Serum proteome of people with rheumatoid arthritis before starting abatacept

Blood serum was collected from patients with rheumatoid arthritis who had active disease and were about to start abatacept as their first biologic drug. Most were also taking methotrexate. Abatacept is a CTLA4-Ig fusion protein that binds CD80 and CD86 on antigen-presenting cells and so blocks the costimulatory signal T cells need to become fully activated. The serum was digested without prior depletion of abundant proteins and measured by data-independent acquisition, with responders and non-responders at six months pooled together.

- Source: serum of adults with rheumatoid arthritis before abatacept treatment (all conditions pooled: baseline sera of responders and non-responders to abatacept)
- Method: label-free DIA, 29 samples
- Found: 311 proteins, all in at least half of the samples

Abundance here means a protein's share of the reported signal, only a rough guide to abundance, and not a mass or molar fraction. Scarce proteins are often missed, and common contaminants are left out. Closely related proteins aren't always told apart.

gene_name	amount (%)	found_in
ALB	38	29/29
IGHG3	9.3	29/29
HP	4.2	29/29
APOA1	3.6	29/29
IGHG1	3.1	29/29
IGKC	2.6	29/29
IGHG2	2.5	29/29
IGLL5	2.5	29/29
IGHA1	2.4	29/29
TF	2.3	29/29
IGLC3	2.3	29/29
SERPINA1	2.3	29/29
A2M	2.2	29/29
HPX	1.8	29/29
ORM1	1.2	29/29
C3	1	29/29
IGHM	0.92	29/29
IGLV1-40	0.62	29/29
SERPINA3	0.61	29/29
ORM2	0.56	29/29
APOA2	0.54	29/29
APOH	0.5	29/29
GC	0.48	29/29
IGKV3-20	0.44	29/29
VTN	0.44	29/29
A1BG	0.4	29/29
IGHV3-7	0.38	29/29
IGKV3-7	0.34	29/29
APOC3	0.32	29/29
APOA4	0.32	29/29
SERPING1	0.31	29/29
CP	0.29	29/29
ITIH2	0.29	29/29
HBB	0.29	29/29
IGKV3D-11/IGKV3-11	0.27	29/29
KNG1	0.27	29/29
HBA1	0.26	29/29
IGHV3-30/IGHV3-30-5	0.25	29/29
ITIH4	0.25	29/29
IGHA2	0.25	29/29
APOB	0.24	29/29
IGHG4	0.24	29/29
APOD	0.24	29/29
AHSG	0.23	29/29
SERPINC1	0.23	29/29
IGHV3-15	0.21	29/29
C4BPA	0.19	29/29
CFH	0.19	29/29
CLU	0.19	29/29
C4A	0.19	29/29
CFB	0.18	29/29
PLG	0.18	29/29
IGKV4-1	0.17	29/29
AFM	0.14	29/29
JCHAIN	0.13	29/29
APOM	0.12	29/29
APOE	0.12	29/29
FN1	0.11	29/29
F2	0.11	29/29
ITIH1	0.11	29/29
HRG	0.11	29/29
AGT	0.11	29/29
IGHV3-74	0.1	29/29
CD5L	0.1	29/29
AMBP	0.095	29/29
IGLV1-47	0.094	29/29
C9	0.091	29/29
PON1	0.084	29/29
IGKV2-40/IGKV2D-40	0.084	29/29
IGKV1-5	0.081	29/29
IGHV6-1	0.079	29/29
C1S	0.078	29/29
C1QC	0.075	29/29
CPN1	0.071	29/29
PON3	0.07	29/29
SERPIND1	0.07	29/29
TTR	0.069	29/29
IGKV2D-24/IGKV2-24	0.068	29/29
C1QA	0.068	29/29
GSN	0.067	29/29
C5	0.066	29/29
SERPINF2	0.062	29/29
LRG1	0.06	29/29
RBP4	0.059	29/29
IGHV1-69	0.059	29/29
IGKV1D-33/IGKV1-33	0.059	29/29
F12	0.058	29/29
IGLV3-19	0.056	27/29
SAA4	0.054	29/29
SERPINA6	0.053	29/29
IGLC7	0.052	27/29
HPR	0.049	29/29
PGLYRP2	0.047	29/29
IGHV1OR15-1	0.047	28/29
C1QB	0.047	29/29
IGLV1-51	0.046	28/29
ACAT1	0.046	26/29
CFI	0.046	29/29
APOC2	0.046	29/29
C1R	0.045	29/29
IGHV5-51	0.044	29/29
IGLV7-46	0.044	29/29
IGLV3-10	0.042	29/29
LUM	0.041	29/29
IGLV3-21	0.04	29/29
PROS1	0.039	29/29
IGKV1-8	0.039	29/29
KLKB1	0.039	29/29
SERPINF1	0.038	29/29
IGHV3-35	0.038	29/29
IGHV4-34	0.037	29/29
IGHV3-49	0.036	29/29
IGLV2-8	0.034	28/29
APOL1	0.034	29/29
C7	0.033	29/29
LPA	0.033	29/29
C4BPB	0.033	29/29
C8A	0.031	29/29
SERPINA7	0.031	29/29
IGHV5-10-1	0.03	27/29
PPBP	0.029	29/29
C4B	0.028	29/29
C2	0.026	29/29
CPN2	0.026	29/29
IGHV2-70D	0.026	28/29
IGKV2-30	0.025	28/29
AZGP1	0.025	28/29
IGLV8-61	0.024	28/29
APOC1	0.024	29/29
HABP2	0.024	29/29
C6	0.024	29/29
IGHV3-72	0.024	29/29
SHBG	0.023	28/29
FCGBP	0.023	27/29
ACTG1	0.021	29/29
IGKV3D-15	0.02	29/29
IGHV4-28	0.02	28/29
A0A0G2JRQ6	0.019	28/29
IGLV3-27	0.019	27/29
GPX3	0.018	28/29
IGFBP3	0.018	27/29
FETUB	0.018	28/29
IGHV3-43D	0.018	29/29
IGHV3-64D	0.017	29/29
ITIH3	0.017	29/29
CNDP1	0.017	29/29
CFHR2	0.017	28/29
C1RL	0.017	28/29
FCN3	0.017	29/29
C8B	0.016	29/29
F10	0.015	28/29
C8G	0.015	29/29
IGFALS	0.015	28/29
THBS1	0.014	29/29
IGHV2-26	0.014	27/29
IGHV3-38	0.014	28/29
LBP	0.013	29/29
APOF	0.013	27/29
IGHV3-73	0.013	24/29
CFHR4	0.013	27/29
PZP	0.012	29/29
SELENOP	0.012	27/29
FGA	0.012	28/29
IGKV1-39/IGKV1D-39	0.012	29/29
IGHV3-13	0.011	28/29
CPB2	0.011	29/29
CFD	0.011	28/29
IGLV4-69	0.011	27/29
FBLN1	0.011	29/29
GPLD1	0.01	28/29
CFP	0.01	28/29
IGHV1-2	0.01	29/29
PF4	0.01	28/29
F9	0.0098	27/29
IGKV1-17	0.0095	28/29
LCAT	0.0093	29/29
CFHR1	0.0093	26/29
CLEC3B	0.0086	28/29
ATRN	0.0085	28/29
MST1	0.0081	27/29
IGLV2-18	0.008	27/29
ECM1	0.0079	27/29
CD14	0.0077	28/29
SELL	0.0076	27/29
HBD	0.0074	28/29
F13B	0.0073	29/29
H2BC12/H2BC12L/H2BC5/…	0.0071	29/29
APOC4	0.007	27/29
CST3	0.0069	26/29
PRG4	0.0068	27/29
LGALS3BP	0.0067	27/29
PROC	0.0066	29/29
LYVE1	0.0064	27/29
IGKV6-21	0.0062	27/29
GP1BA	0.0061	27/29
IGHV3-64	0.0061	25/29
HGFAC	0.006	27/29
SERPINA4	0.006	27/29
IGHV3-43	0.006	27/29
IGHV1-18	0.0059	29/29
VWF	0.0055	27/29
ATP1A1	0.0054	29/29
MASP1	0.0054	27/29
IGLV9-49	0.0054	25/29
SERPINA10	0.0053	27/29
F11	0.0051	27/29
PI16	0.005	27/29
CRISP3	0.005	26/29
BTD	0.0048	27/29
PTGDS	0.0045	27/29
IGHD	0.0044	25/29
IGLV1-36	0.0043	25/29
ALDOA	0.0043	27/29
CRTAC1	0.0042	27/29
CRP	0.0042	25/29
H2AC11/H2AC20/H2AC18/…	0.0041	29/29
TUBA3C/TUBA3D	0.0041	29/29
F5	0.004	28/29
IGHV2-5	0.0039	24/29
IGKV1D-16	0.0038	27/29
IGHV4-4	0.0037	26/29
COMP	0.0037	27/29
CD44	0.0036	27/29
FCGR3A	0.0036	27/29
CDH5	0.0036	27/29
EFEMP1	0.0035	27/29
PLTP	0.0034	26/29
IGLV3-9	0.0034	27/29
MASP2	0.0033	27/29
SAA1	0.0033	28/29
PRKDC	0.0033	16/29
IGLV6-57	0.0033	25/29
IGLV5-39	0.0033	26/29
IGKV1-16	0.0032	26/29
BCHE	0.0032	27/29
IGLV2-23	0.0031	23/29
B2M	0.003	26/29
IGLV4-60	0.0029	25/29
PLXDC2	0.0029	24/29
CA1	0.0028	23/29
FGB	0.0028	25/29
LCP1	0.0027	26/29
GAPDH	0.0027	28/29
IGKV2-29	0.0027	18/29
IGHV3-38-3	0.0026	26/29
SERPINA5	0.0026	27/29
APMAP	0.0026	27/29
LTF	0.0025	23/29
FGG	0.0025	25/29
TUBB	0.0025	28/29
TGFBI	0.0025	20/29
LYZ	0.0024	27/29
H4C1	0.0024	29/29
PROZ	0.0023	25/29
PRDX2	0.0023	26/29
IGHV1-45	0.0022	24/29
FCN2	0.0022	20/29
CAMP	0.0021	23/29
SLC25A6	0.0021	27/29
MBL2	0.0021	25/29
CFHR5	0.002	23/29
SPP2	0.002	24/29
PCYOX1	0.002	28/29
SPARC	0.002	25/29
CETP	0.0019	26/29
PKM	0.0019	16/29
HNRNPH1	0.0017	15/29
IGHV1-3	0.0016	17/29
EEF1A1/EEF1A1P5	0.0015	21/29
ENO1	0.0015	27/29
ATP5F1B	0.0014	28/29
NCAM1	0.0014	21/29
F7	0.0014	23/29
LDHB	0.0014	27/29
PIGR	0.0014	25/29
TUBA1C	0.0013	19/29
VASN	0.0013	26/29
IGKV1-27	0.0012	21/29
HSPA8	0.0012	22/29
CFHR3	0.0012	21/29
IGF2	0.0012	23/29
H3C1/H3-3A/H3-4/…	0.0012	26/29
HSPA5	0.0012	27/29
HSPD1	0.0011	20/29
CD163	0.0011	22/29
MAN1A1	0.0011	27/29
QSOX1	0.0011	23/29
MMRN1	0.001	22/29
IGHV3OR16-13	0.001	18/29
IGLV5-45	0.00099	15/29
GP5	0.00099	22/29
DBH	0.00097	20/29
HNRNPA2B1	0.00089	17/29
DEFA1/DEFA3	0.00087	17/29
ADIPOQ	0.00084	18/29
ATP5F1A	0.00082	22/29
TFRC	0.00079	17/29
TUBB4A	0.00078	23/29
F13A1	0.0007	19/29
VNN1	0.00067	16/29
VCAM1	0.00064	19/29
ICAM1	0.00058	17/29
HSD17B4	0.00058	22/29
TNXB	0.00058	15/29
H1-4/H1-3/H1-2	0.00056	18/29
GGH	0.00048	17/29
SAA2	0.00047	17/29
COL6A3	0.00044	15/29
HSP90B1	0.0004	16/29
CTBS	0.00032	16/29
PFN1	0.00019	15/29

Albumin, immunoglobulins, haptoglobin, apolipoprotein A-I and transferrin dominate the top, as expected for serum that was not depleted, and acute-phase proteins such as alpha-1-acid glycoprotein and alpha-1-antichymotrypsin rank high. The immunoglobulin gamma subclasses share much of their sequence, so their relative order is uncertain. Hemoglobin and carbonic anhydrase 1 most likely reflect some red-cell lysis during collection.